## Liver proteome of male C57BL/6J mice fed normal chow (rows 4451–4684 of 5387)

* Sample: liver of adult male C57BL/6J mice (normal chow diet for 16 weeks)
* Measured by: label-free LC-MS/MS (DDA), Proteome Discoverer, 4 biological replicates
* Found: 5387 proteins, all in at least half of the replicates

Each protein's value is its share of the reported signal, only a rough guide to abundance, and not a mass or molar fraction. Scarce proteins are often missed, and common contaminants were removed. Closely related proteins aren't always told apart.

| rank | gene | accession | protein | share (ppm) | seen in |
| --- | --- | --- | --- | --- | --- |
| 4451 | Dnajc10 | Q9DC23 | DnaJ homolog subfamily C member 10 | 1.3 | 4/4 |
| 4452 | Srd5a3 | Q9WUP4 | Polyprenal reductase | 1.3 | 4/4 |
| 4453 | Msrb3 | A0A0R4J139 | Peptide-methionine (R)-S-oxide reductase | 1.3 | 3/4 |
| 4454 | Gtf3c4 | Q3UAY3 | General transcription factor IIIC subunit 4 | 1.3 | 4/4 |
| 4455 | Pgm5 | Q8BZF8 | Phosphoglucomutase-like protein 5 | 1.3 | 4/4 |
| 4456 | Rtn1 | Q4FJL2 | Reticulon | 1.3 | 3/4 |
| 4457 | Rasa1 | E9PYG6 | RAS p21 protein activator 1 | 1.3 | 3/4 |
| 4458 | Exosc10 | P56960 | Exosome complex component 10 | 1.3 | 4/4 |
| 4459 | Cyp2c55 | Q9D816 | Cytochrome P450 2C55 | 1.3 | 4/4 |
| 4460 | Fyb1 | O35601 | FYN-binding protein 1 | 1.3 | 4/4 |
| 4461 | Prpf38b | Q80SY5 | Pre-mRNA-splicing factor 38B | 1.3 | 4/4 |
| 4462 | Ubr3 | Q5U430 | E3 ubiquitin-protein ligase UBR3 | 1.3 | 3/4 |
| 4463 | Mapda | Q80SY6 | N6-Methyl-AMP deaminase | 1.3 | 2/4 |
| 4464 | Atp6ap2 | Q9CYN9 | Renin receptor | 1.3 | 4/4 |
| 4465 | Sparc | A0A1L1SSH9 | SPARC | 1.3 | 4/4 |
| 4466 | Mrps18a | Q5U5I3 | Mitochondrial ribosomal protein S18A | 1.3 | 4/4 |
| 4467 | Rasa3 | Q3UGJ5 | Ras GTPase-activating protein 3 | 1.3 | 4/4 |
| 4468 | Dnajb6 | O54946 | DnaJ homolog subfamily B member 6 | 1.3 | 4/4 |
| 4469 | Cldnd1 | Q9CQX5 | Claudin domain-containing protein 1 | 1.3 | 4/4 |
| 4470 | D2hgdh | E9QN44 | D-2-hydroxyglutarate dehydrogenase | 1.3 | 3/4 |
| 4471 | Armc6 | Q8BNU0 | Armadillo repeat-containing protein 6 | 1.3 | 3/4 |
| 4472 | Wfs1 | P56695 | Wolframin | 1.3 | 4/4 |
| 4473 | Hnf1a | P22361 | Hepatocyte nuclear factor 1-alpha | 1.3 | 3/4 |
| 4474 | Fndc3b | A0A0R4J0H8 | Fibronectin type III domain containing 3B | 1.3 | 4/4 |
| 4475 | Zc3h7a | E9PWW6 | Zinc finger CCCH type containing 7 A | 1.3 | 4/4 |
| 4476 | Gabarapl1 | Q8R3R8 | Gamma-aminobutyric acid receptor-associated protein-like 1 | 1.3 | 4/4 |
| 4477 | Ppp4r4 | Q8C0Y0 | Serine/threonine-protein phosphatase 4 regulatory subunit 4 | 1.3 | 4/4 |
| 4478 | Ttc4 | Q3UZC4 | Cns1/TTC4 wheel domain-containing protein | 1.3 | 4/4 |
| 4479 | Armc10 | Q9D0L7 | Armadillo repeat-containing protein 10 | 1.2 | 4/4 |
| 4480 | Epb42 | P49222 | Protein 4.2 | 1.2 | 4/4 |
| 4481 | Yipf4 | Q8C407 | Protein YIPF4 | 1.2 | 3/4 |
| 4482 | Apol7a | B2RT54 | Apolipoprotein L 7a | 1.2 | 4/4 |
| 4483 | Dpep1 | P31428 | Dipeptidase 1 | 1.2 | 4/4 |
| 4484 | Tom1l2 | Q5SRX1 | TOM1-like protein 2 | 1.2 | 4/4 |
| 4485 | Tpd52l1 | B2RUC1 | Tpd52l1 protein | 1.2 | 4/4 |
| 4486 | Etl4 | E9QAU4 | Enhancer trap locus 4 | 1.2 | 4/4 |
| 4487 | Naaladl2 | A0A0N4SUJ3 | N-acetylated alpha-linked acidic dipeptidase-like 2 | 1.2 | 4/4 |
| 4488 | Rabgef1 | Q9JM13 | Rab5 GDP/GTP exchange factor | 1.2 | 3/4 |
| 4489 | Hpf1 | Q8CFE2 | Histone PARylation factor 1 | 1.2 | 4/4 |
| 4490 | Epb41l5 | Q8BGS1 | Band 4.1-like protein 5 | 1.2 | 4/4 |
| 4491 | Rab11fip1 | E9Q8L9 | RAB11 family interacting protein 1 (class I) | 1.2 | 4/4 |
| 4492 | Tax1bp1 | Q3UKC1 | Tax1-binding protein 1 homolog | 1.2 | 4/4 |
| 4493 | Fbxo9 | Q8BK06 | F-box only protein 9 | 1.2 | 4/4 |
| 4494 | Cyp2b13 | A6H6J2 | Cytochrome P450 | 1.2 | 4/4 |
| 4495 | Dis3l | Q8C0S1 | DIS3-like exonuclease 1 | 1.2 | 4/4 |
| 4496 | Mtmr12 | Q80TA6 | Myotubularin-related protein 12 | 1.2 | 4/4 |
| 4497 | Cd84 | A0A0R4J0K5 | CD84 antigen | 1.2 | 4/4 |
| 4498 | H13 | A3KGR9 | Histocompatibility 13 | 1.2 | 4/4 |
| 4499 | Irak4 | Q8R4K2 | Interleukin-1 receptor-associated kinase 4 | 1.2 | 4/4 |
| 4500 | Pals1 | B2RRY4 | Protein PALS1 | 1.2 | 4/4 |
| 4501 | Cd5l | Q9QWK4 | CD5 antigen-like | 1.2 | 4/4 |
| 4502 | Rapgef4 | Q571A8 | MKIAA4040 protein | 1.2 | 4/4 |
| 4503 | Mib1 | A2RRJ6 | RING-type E3 ubiquitin transferase | 1.2 | 4/4 |
| 4504 | Gimap9 | G3X987 | GTPase IMAP family member 9 | 1.2 | 4/4 |
| 4505 | Cdc34 | Q8CFI2 | Ubiquitin-conjugating enzyme E2 R1 | 1.2 | 4/4 |
| 4506 | Ndst1 | Q3UHN9 | Bifunctional heparan sulfate N-deacetylase/N-sulfotransferase 1 | 1.2 | 4/4 |
| 4507 | Tnrc6b | Q8BKI2 | Trinucleotide repeat-containing gene 6B protein | 1.2 | 4/4 |
| 4508 | Cdc40 | Q9DC48 | Pre-mRNA-processing factor 17 | 1.2 | 4/4 |
| 4509 | Ubl7 | Q52L66 | Ubiquitin-like 7 (Bone marrow stromal cell-derived) | 1.2 | 4/4 |
| 4510 | Rassf8 | Q8CJ96 | Ras association domain-containing protein 8 | 1.2 | 4/4 |
| 4511 | Hspa12a | Q8K0U4 | Heat shock 70 kDa protein 12A | 1.2 | 4/4 |
| 4512 | Parn | A0A0R4J0P6 | Poly(A)-specific ribonuclease PARN | 1.2 | 4/4 |
| 4513 | Dars2 | Q8BIP0 | Aspartate--tRNA ligase, mitochondrial | 1.2 | 4/4 |
| 4514 | Prkci | Q5DTK3 | Protein kinase C iota type | 1.2 | 4/4 |
| 4515 | Bod1l | E9Q6J5 | Biorientation of chromosomes in cell division protein 1-like 1 | 1.2 | 4/4 |
| 4516 | Ccnk | Q3U3M5 | Cyclin K | 1.2 | 3/4 |
| 4517 | Met | F8VQL0 | Hepatocyte growth factor receptor | 1.2 | 4/4 |
| 4518 | Cpsf3 | Q3U057 | Cleavage and polyadenylation specificity factor subunit 3 | 1.2 | 4/4 |
| 4519 | Smim20 | D3Z7Q2 | Small integral membrane protein 20 | 1.2 | 4/4 |
| 4520 | Bltp3a | Q570Z6 | MKIAA4127 protein | 1.2 | 4/4 |
| 4521 | Ap4e1 | Q80V94 | AP-4 complex subunit epsilon-1 | 1.2 | 4/4 |
| 4522 | Pld1 | D6RH77 | Phospholipase | 1.2 | 4/4 |
| 4523 | Ptbp2 | Q91Z31 | Polypyrimidine tract-binding protein 2 | 1.2 | 3/4 |
| 4524 | Lsg1 | Q3UM18 | Large subunit GTPase 1 homolog | 1.2 | 4/4 |
| 4525 | Nedd4l | A0A494BAG2 | HECT-type E3 ubiquitin transferase | 1.2 | 4/4 |
| 4526 | Alg10b | Q3UGP8 | Dol-P-Glc:Glc(2)Man(9)GlcNAc(2)-PP-Dol alpha-1,2-glucosyltransferase | 1.2 | 4/4 |
| 4527 | Ublcp1 | Q8BGR9 | Ubiquitin-like domain-containing CTD phosphatase 1 | 1.1 | 4/4 |
| 4528 | Tesk2 | Q8C0B6 | Protein kinase domain-containing protein | 1.1 | 4/4 |
| 4529 | Wdr82 | B2RXQ8 | WD repeat domain containing 82 | 1.1 | 4/4 |
| 4530 | Grk2 | Q99MK8 | Beta-adrenergic receptor kinase 1 | 1.1 | 4/4 |
| 4531 | Derl3 | Q14C34 | Derlin | 1.1 | 4/4 |
| 4532 | Bloc1s6 | Q9R0C0 | Biogenesis of lysosome-related organelles complex 1 subunit 6 | 1.1 | 4/4 |
| 4533 | Cetn3 | Q545L8 | EF-hand domain-containing protein | 1.1 | 4/4 |
| 4534 | Mier1 | Q32P49 | Mesoderm induction early response 1 homolog (Xenopus laevis) | 1.1 | 4/4 |
| 4535 | Trappc1 | Q5NCF2 | Trafficking protein particle complex subunit 1 | 1.1 | 4/4 |
| 4536 | Rpia | P47968 | Ribose-5-phosphate isomerase | 1.1 | 4/4 |
| 4537 | Bhmt2 | Q91WS4 | S-methylmethionine--homocysteine S-methyltransferase BHMT2 | 1.1 | 4/4 |
| 4538 | Pxk | Q8BX57 | PX domain-containing protein kinase-like protein | 1.1 | 3/4 |
| 4539 | Sh3d19 | A0A571BEF4 | SH3 domain protein D19 | 1.1 | 4/4 |
| 4540 | Top3b | Q3UJF5 | DNA topoisomerase | 1.1 | 4/4 |
| 4541 | Trappc11 | B2RXC1 | Trafficking protein particle complex subunit 11 | 1.1 | 4/4 |
| 4542 | Ptpn9 | O35239 | Tyrosine-protein phosphatase non-receptor type 9 | 1.1 | 3/4 |
| 4543 | Cdebp | Q61482 | CDE1-binding protein CDEBP | 1.1 | 4/4 |
| 4544 | Dph7 | Q9CYU6 | Diphthine methyltransferase | 1.1 | 3/4 |
| 4545 | Atg2b | Q80XK6 | Autophagy-related protein 2 homolog B | 1.1 | 4/4 |
| 4546 | App | P12023 | Amyloid-beta precursor protein | 1.1 | 4/4 |
| 4547 | Gm29609 | Q3UU56 | Predicted gene 29609 | 1.1 | 4/4 |
| 4548 | Sp1 | O89090 | Transcription factor Sp1 | 1.1 | 4/4 |
| 4549 | Rabac1 | Q9Z0S9 | Prenylated Rab acceptor protein 1 | 1.1 | 4/4 |
| 4550 | Afg1l | Q3V384 | AFG1-like ATPase | 1.1 | 4/4 |
| 4551 | Rrp9 | Q91WM3 | U3 small nucleolar RNA-interacting protein 2 | 1.1 | 3/4 |
| 4552 | Slc30a6 | J3QMX8 | Solute carrier family 30 (zinc transporter), member 6 | 1.1 | 4/4 |
| 4553 | Ehbp1 | Q69ZW3 | EH domain-binding protein 1 | 1.1 | 4/4 |
| 4554 | Bcr | Q6PAJ1 | Breakpoint cluster region protein | 1.1 | 4/4 |
| 4555 | Polrmt | Q3U3J3 | DNA-directed RNA polymerase | 1.1 | 3/4 |
| 4556 | Col1a2 | Q01149 | Collagen alpha-2(I) chain | 1.1 | 4/4 |
| 4557 | Nudt14 | Q9D142 | Uridine diphosphate glucose pyrophosphatase NUDT14 | 1.1 | 3/4 |
| 4558 | Dlg3 | Q80TH1 | MKIAA1232 protein | 1.1 | 4/4 |
| 4559 | Nfkb2 | Q4U105 | NF-kB2 splice variant 4 | 1.1 | 3/4 |
| 4560 | Klhdc7a | A2APT9 | Kelch domain-containing protein 7A | 1.1 | 3/4 |
| 4561 | Kgd4 | Q9CQX8 | Alpha-ketoglutarate dehydrogenase component 4 | 1.1 | 4/4 |
| 4562 | Lamb2 | Q61292 | Laminin subunit beta-2 | 1.1 | 3/4 |
| 4563 | Sumf2 | Q8BPG6 | Inactive C-alpha-formylglycine-generating enzyme 2 | 1.1 | 4/4 |
| 4564 | Ubap1 | Q8BH48 | Ubiquitin-associated protein 1 | 1.1 | 4/4 |
| 4565 | Tubgcp2 | Q3TIB7 | Gamma-tubulin complex component | 1.1 | 4/4 |
| 4566 | Gatc | Q8CBY0 | Glutamyl-tRNA(Gln) amidotransferase subunit C, mitochondrial | 1.1 | 3/4 |
| 4567 | Irf2bp2 | E9Q1P8 | Interferon regulatory factor 2-binding protein 2 | 1.1 | 4/4 |
| 4568 | Tinagl1 | Q99JR5 | Tubulointerstitial nephritis antigen-like | 1.1 | 4/4 |
| 4569 | Cdc42ep1 | A0A0R4J0S1 | CDC42 effector protein (Rho GTPase binding) 1 | 1.1 | 4/4 |
| 4570 | Ilrun | B2KF52 | Inflammation and lipid regulator with UBA-like and NBR1-like domains | 1.1 | 4/4 |
| 4571 | Jpt2 | Q3U7P4 | Hematological and neurological expressed 1-like protein | 1.1 | 4/4 |
| 4572 | Tmem53 | Q9D0Z3 | Transmembrane protein 53 | 1.1 | 4/4 |
| 4573 | Dock1 | Q8BUR4 | Dedicator of cytokinesis protein 1 | 1.1 | 4/4 |
| 4574 | Cgrrf1 | Q8BMJ7 | Cell growth regulator with RING finger domain protein 1 | 1.1 | 4/4 |
| 4575 | Cox7b | Q5FW98 | Cytochrome c oxidase subunit VIIb | 1.1 | 3/4 |
| 4576 | Slc22a27 | Q76M72 | Solute carrier family 22 member 27 | 1.1 | 3/4 |
| 4577 | Nfxl1 | E9Q8I7 | Nuclear transcription factor, X-box binding-like 1 | 1.1 | 4/4 |
| 4578 | Lig3 | K4DI59 | DNA ligase | 1.1 | 4/4 |
| 4579 | Uprt | B1AVZ0 | Uracil phosphoribosyltransferase homolog | 1.1 | 4/4 |
| 4580 | Apon | G3X9D6 | Apolipoprotein N | 1.1 | 4/4 |
| 4581 | Dock5 | B2RY04 | Dedicator of cytokinesis protein 5 | 1.1 | 4/4 |
| 4582 | Stag2 | A2AFF6 | Cohesin subunit SA | 1.1 | 4/4 |
| 4583 | Strip1 | Q3UGC1 | Striatin-interacting protein 1 | 1.1 | 4/4 |
| 4584 | Camsap2 | H7BX08 | Calmodulin regulated spectrin-associated protein family, member 2 | 1.1 | 4/4 |
| 4585 | Fam8a1 | Q3URQ4 | Family with sequence similarity 8, member A1 | 1.1 | 4/4 |
| 4586 | Apof | A0A0R4J0M4 | Apolipoprotein F | 1.1 | 3/4 |
| 4587 | Cyp2u1 | Q9CX98 | Cytochrome P450 2U1 | 1.1 | 3/4 |
| 4588 | Dnajc28 | E9Q1L7 | DnaJ heat shock protein family (Hsp40) member C28 | 1 | 4/4 |
| 4589 | Mvb12a | Q78HU3 | Multivesicular body subunit 12A | 1 | 3/4 |
| 4590 | Endod1 | Q69ZY2 | MKIAA0830 protein | 1 | 4/4 |
| 4591 | Sin3a | Q60520 | Paired amphipathic helix protein Sin3a | 1 | 4/4 |
| 4592 | Letmd1 | Q924L1 | LETM1 domain-containing protein 1 | 1 | 4/4 |
| 4593 | Eif4enif1 | Q9EST3 | Eukaryotic translation initiation factor 4E transporter | 1 | 4/4 |
| 4594 | Rpp30 | O88796 | Ribonuclease P protein subunit p30 | 1 | 4/4 |
| 4595 | Smchd1 | Q6P5D8 | Structural maintenance of chromosomes flexible hinge domain-containing protein 1 | 1 | 4/4 |
| 4596 | Xrn1 | F8VQ87 | 5'-3' exoribonuclease 1 | 1 | 4/4 |
| 4597 | Rbm42 | Q91V81 | RNA-binding protein 42 | 1 | 3/4 |
| 4598 | Elmo2 | Q8BHL5 | Engulfment and cell motility protein 2 | 1 | 4/4 |
| 4599 | Gyg1 | K3W4S6 | Glycogenin | 1 | 4/4 |
| 4600 | Mycbp | Q9EQS3 | c-Myc-binding protein | 1 | 4/4 |
| 4601 | Slc9a1 | Q7TSV2 | Sodium/hydrogen exchanger | 1 | 4/4 |
| 4602 | Pfdn1 | Q8R3R9 | Prefoldin 1 | 1 | 4/4 |
| 4603 | Ighv1-31 | A0A075B5V1 | Immunoglobulin heavy variable 1-31 | 1 | 4/4 |
| 4604 | Q3TQI7 | Q3TQI7 | Splicing factor C9orf78 homolog | 1 | 4/4 |
| 4605 | Tmem59 | Q9QY73 | Transmembrane protein 59 | 1 | 4/4 |
| 4606 | Mapk12 | O08911 | Mitogen-activated protein kinase 12 | 1 | 4/4 |
| 4607 | Emilin1 | Q3U254 | EMILIN-1 | 1 | 4/4 |
| 4608 | Sun2 | Q8BJS4 | SUN domain-containing protein 2 | 1 | 4/4 |
| 4609 | Ep300 | B2RWS6 | Histone acetyltransferase p300 | 1 | 3/4 |
| 4610 | mKIAA0770 | Q6ZQ51 | MKIAA0770 protein | 1 | 4/4 |
| 4611 | Fip1l1 | Q9D824 | Pre-mRNA 3'-end-processing factor FIP1 | 1 | 4/4 |
| 4612 | Bckdk | Q3UC13 | Protein-serine/threonine kinase | 1 | 4/4 |
| 4613 | Homer3 | Q99JP6 | Homer protein homolog 3 | 1 | 4/4 |
| 4614 | Pycard | Q54AA2 | Apoptosis-associated speck-like protein containing CARD | 1 | 4/4 |
| 4615 | Bysl | O54825 | Bystin | 1 | 4/4 |
| 4616 | Phaf1 | Q922R1 | Phagosome assembly factor 1 | 0.99 | 4/4 |
| 4617 | Itga9 | B8JK39 | Integrin alpha-9 | 0.99 | 4/4 |
| 4618 | Cnnm3 | Q32NY4 | Metal transporter CNNM3 | 0.99 | 4/4 |
| 4619 | Lrrc8a | Q80WG5 | Volume-regulated anion channel subunit LRRC8A | 0.99 | 3/4 |
| 4620 | Saa4 | P31532 | Serum amyloid A-4 protein | 0.99 | 3/4 |
| 4621 | Rpp25l | Q99JH1 | Ribonuclease P protein subunit p25-like protein | 0.99 | 4/4 |
| 4622 | Yy1 | Q00899 | Transcriptional repressor protein YY1 | 0.99 | 3/4 |
| 4623 | Tprkb | Q8QZZ7 | EKC/KEOPS complex subunit Tprkb | 0.99 | 4/4 |
| 4624 | Polr2d | Q9D7M8 | DNA-directed RNA polymerase II subunit RPB4 | 0.99 | 4/4 |
| 4625 | Ces2b | Q6PDB7 | Carboxylic ester hydrolase | 0.99 | 4/4 |
| 4626 | Slc7a5 | Q3UQM7 | Large neutral amino acids transporter small subunit 1 | 0.98 | 4/4 |
| 4627 | Cryzl1 | Q921W4 | Quinone oxidoreductase-like protein 1 | 0.98 | 4/4 |
| 4628 | Q7M0F4 | Q7M0F4 | Glutathione S-transferase | 0.98 | 3/4 |
| 4629 | Ptpn2 | Q06180 | Tyrosine-protein phosphatase non-receptor type 2 | 0.98 | 4/4 |
| 4630 | Gm49337 | A0A1L1ST33 | Predicted gene, 49337 | 0.97 | 3/4 |
| 4631 | Ash2l | Q91X20 | Set1/Ash2 histone methyltransferase complex subunit ASH2 | 0.97 | 3/4 |
| 4632 | Caskin2 | Q8VHK1 | Caskin-2 | 0.97 | 4/4 |
| 4633 | Plod3 | Q9R0E1 | Multifunctional procollagen lysine hydroxylase and glycosyltransferase LH3 | 0.97 | 4/4 |
| 4634 | Kdsr | Q8CII3 | 3-dehydrosphinganine reductase | 0.97 | 4/4 |
| 4635 | Ppp1r14a | Q91VC7 | Protein phosphatase 1 regulatory subunit 14A | 0.97 | 3/4 |
| 4636 | Fen1 | Q8C5X6 | Flap endonuclease 1 | 0.97 | 4/4 |
| 4637 | Map1lc3b | Q2TBF9 | Microtubule-associated protein 1 light chain 3 beta | 0.96 | 4/4 |
| 4638 | Vrk1 | Q80X41 | Serine/threonine-protein kinase VRK1 | 0.96 | 4/4 |
| 4639 | Gtpbp8 | Q9CY28 | GTP-binding protein 8 | 0.96 | 4/4 |
| 4640 | Ddx56 | Q5SVX3 | ATP-dependent RNA helicase | 0.96 | 4/4 |
| 4641 | Ube2z | Q3UE37 | Ubiquitin-conjugating enzyme E2 Z | 0.96 | 4/4 |
| 4642 | Anxa13 | Q99JG3 | Annexin A13 | 0.95 | 4/4 |
| 4643 | Crybb3 | Q9JJU9 | Beta-crystallin B3 | 0.95 | 4/4 |
| 4644 | Mgrn1 | Q9D074 | E3 ubiquitin-protein ligase MGRN1 | 0.94 | 4/4 |
| 4645 | Ahctf1 | Q8CJF7 | Protein ELYS | 0.94 | 4/4 |
| 4646 | Polr2a | P08775 | DNA-directed RNA polymerase II subunit RPB1 | 0.94 | 4/4 |
| 4647 | B3gat3 | D4Q8F9 | Galactosylgalactosylxylosylprotein 3-beta-glucuronosyltransferase | 0.94 | 3/4 |
| 4648 | Ormdl3 | Q9CPZ6 | ORM1-like protein 3 | 0.94 | 4/4 |
| 4649 | Kif3b | Q80U27 | Kinesin-like protein | 0.94 | 4/4 |
| 4650 | Ubr1 | O70481 | E3 ubiquitin-protein ligase UBR1 | 0.93 | 4/4 |
| 4651 | Rmc1 | Q3TWH4 | Mic1 domain-containing protein | 0.93 | 4/4 |
| 4652 | Tmem167a | Q9CR64 | Protein kish-A | 0.93 | 4/4 |
| 4653 | Spta1 | P08032 | Spectrin alpha chain, erythrocytic 1 | 0.93 | 4/4 |
| 4654 | Spats2 | Q8K1N4 | Spermatogenesis-associated serine-rich protein 2 | 0.93 | 4/4 |
| 4655 | Ubap2 | Q91VX2 | Ubiquitin-associated protein 2 | 0.93 | 4/4 |
| 4656 | Aldh3b1 | Q3TX25 | Aldehyde dehydrogenase | 0.93 | 3/4 |
| 4657 | Gas6 | Q61592 | Growth arrest-specific protein 6 | 0.92 | 4/4 |
| 4658 | Aak1 | Q3UHJ0 | AP2-associated protein kinase 1 | 0.92 | 4/4 |
| 4659 | Stxbp5 | Q8K400 | Syntaxin-binding protein 5 | 0.92 | 4/4 |
| 4660 | Pacs2 | A0A1Y7VLZ7 | Phosphofurin acidic cluster sorting protein 2 | 0.92 | 4/4 |
| 4661 | Ppie | Q9QZH3 | Peptidyl-prolyl cis-trans isomerase E | 0.92 | 4/4 |
| 4662 | Pole3 | A0A0R4J091 | Polymerase (DNA directed), epsilon 3 (p17 subunit) | 0.92 | 3/4 |
| 4663 | Ggh | B9EKG3 | folate gamma-glutamyl hydrolase | 0.92 | 4/4 |
| 4664 | Rnf170 | Q8CBG9 | E3 ubiquitin-protein ligase RNF170 | 0.92 | 4/4 |
| 4665 | Pop1 | Q8K205 | Processing of 1, ribonuclease P/MRP family, (S. cerevisiae) | 0.92 | 4/4 |
| 4666 | Kdm3b | Q6ZPY7 | Lysine-specific demethylase 3B | 0.92 | 4/4 |
| 4667 | Nrbf2 | Q8VCQ3 | Nuclear receptor-binding factor 2 | 0.91 | 3/4 |
| 4668 | Tbk1 | A1L361 | TANK-binding kinase 1 | 0.91 | 4/4 |
| 4669 | Mrpl22 | Q8BU88 | Large ribosomal subunit protein uL22m | 0.91 | 4/4 |
| 4670 | Slc35e1 | Q8CD26 | Solute carrier family 35 member E1 | 0.91 | 4/4 |
| 4671 | Psph | Q99LS3 | Phosphoserine phosphatase | 0.91 | 4/4 |
| 4672 | Ppp2r5c | Q60996 | Serine/threonine-protein phosphatase 2A 56 kDa regulatory subunit gamma isoform | 0.91 | 4/4 |
| 4673 | Tubgcp3 | P58854 | Gamma-tubulin complex component 3 | 0.91 | 4/4 |
| 4674 | Tox4 | Q6A006 | MKIAA0737 protein | 0.91 | 4/4 |
| 4675 | Ncbp2as2 | A0A0J9YTR2 | RIKEN cDNA 0610012G03 gene | 0.9 | 4/4 |
| 4676 | Zfpm1 | O35615 | Zinc finger protein ZFPM1 | 0.9 | 3/4 |
| 4677 | Dbr1 | Q923B1 | Lariat debranching enzyme | 0.9 | 4/4 |
| 4678 | Ctsf | Q9ES93 | Cathepsin F | 0.9 | 4/4 |
| 4679 | Arhgap12 | S4R221 | Rho GTPase activating protein 12 | 0.89 | 4/4 |
| 4680 | Sec22a | B2RSR2 | SEC22 vesicle trafficking protein homologe A (S. cerevisiae) | 0.89 | 4/4 |
| 4681 | Myorg | Q69ZQ1 | Myogenesis-regulating glycosidase | 0.89 | 4/4 |
| 4682 | Cpne2 | P59108 | Copine-2 | 0.89 | 4/4 |
| 4683 | Zfp592 | Q3UPC8 | C2H2-type domain-containing protein | 0.89 | 4/4 |
| 4684 | Pid1 | Q3UBG2 | PTB-containing, cubilin and LRP1-interacting protein | 0.88 | 4/4 |